## Trypanosoma cruzi Tc00.1047053511733.90 (Paraflagellar rod component)

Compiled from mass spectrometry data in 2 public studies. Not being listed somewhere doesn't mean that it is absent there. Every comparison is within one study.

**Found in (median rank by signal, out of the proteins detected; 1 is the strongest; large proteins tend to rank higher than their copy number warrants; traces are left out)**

- cultured cells; no. 180 of 1900 (1 study)
- trypomastigotes; no. 470 of 3400 (1 study)
- epimastigotes; no. 900 of 7500 (1 study)
- amastigotes; no. 1200 of 4700 (1 study)